Title: Sus scrofa Fibrinogen beta chain (FGB)

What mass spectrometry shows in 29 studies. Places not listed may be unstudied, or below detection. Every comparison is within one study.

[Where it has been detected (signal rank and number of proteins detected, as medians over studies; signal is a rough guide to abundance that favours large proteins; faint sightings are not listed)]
  lung [no. 16 of 4600 (1 study)]
  lung upper lobe [no. 23 of 2900 (1 study)]
  lung lower lobe [no. 50 of 3200 (1 study)]
  breast [no. 66 of 2200 (1 study)]
  endometrium [no. 100 of 5100 (1 study)]
  cerebrospinal fluid [no. 46 of 740 (1 study)]
  granulosa cells [no. 180 of 4300 (1 study)]
  left ventricle [no. 220 of 5000 (1 study)]
  right atrium [no. 230 of 5200 (1 study)]
  blood plasma [no. 110 of 1000 (1 study)]
  right ventricle [no. 250 of 5000 (1 study)]
  lung [no. 240 of 4200 (2 studies, 120 to 350)]
  liver [no. 240 of 3700 (2 studies, 210 to 270)]
  left atrium [no. 370 of 5200 (1 study)]
  artery [no. 300 of 2100 (1 study)]
  pancreas [no. 620 of 6000 (1 study)]
  fermented sausage (Sus scrofa with Lactococcus lactis) [no. 360 of 1900 (1 study)]
  heart left ventricle [no. 300 of 1300 (1 study)]
  blood serum [no. 150 of 320 (1 study)]
  skeletal muscle [no. 410 of 1900 (2 studies, 390 to 440)]
  cecum [no. 580 of 3500 (1 study)]
  jejunum (Sus scrofa domesticus with Porcine epidemic diarrhea virus) [no. 350 of 1300 (1 study)]
  longissimus dorsi muscle [no. 710 of 5100 (1 study)]
  heart [no. 630 of 2400 (1 study)]
  jejunum [no. 820 of 3500 (1 study)]
  jejunum [no. 510 of 1300 (1 study)]
  kidney [no. 840 of 3300 (1 study)]
  duodenum [no. 940 of 3500 (1 study)]
  glomerulus [no. 910 of 1400 (1 study)]
  stomach pylorus [no. 1900 of 3000 (1 study)]

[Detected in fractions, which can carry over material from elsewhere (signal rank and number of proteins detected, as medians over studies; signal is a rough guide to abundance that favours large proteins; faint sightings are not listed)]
  heart, extracellular matrix [no. 3 of 530 (1 study)]
  blood plasma, depleted of abundant proteins [no. 6 of 620 (2 studies, 3 to 8)]
  breast, decellularized extracellular matrix [no. 29 of 1300 (1 study)]
  small intestine, decellularized extracellular matrix [no. 25 of 320 (1 study)]
  small intestine, extracellular matrix [no. 43 of 700 (1 study)]
  stomach, decellularized extracellular matrix [no. 53 of 310 (1 study)]
  artery, decellularized extracellular matrix [no. 180 of 2400 (1 study)]
  liver, microsomes [no. 180 of 1600 (1 study)]
  stomach, extracellular matrix [no. 130 of 560 (1 study)]
  liver, microsomes [no. 360 of 1800 (1 study)]

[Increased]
  jejunum of 7-day-old piglets; PEDV infection vs uninfected control: 1.5x (n=7)
  longissimus dorsi muscle of large-body Lijiang pigs; 6 months vs 0 months old, large-body Lijiang pigs: 3.7x (n=3)
  longissimus dorsi muscle of small-body Lijiang pigs; 6 months vs 0 months old, small-body Lijiang pigs: 2.6x (n=3)

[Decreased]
  lung biopsies of anaesthetised Yorkshire pigs; endpoint after lavage and harmful ventilation vs before injury: 4.4x (n=2)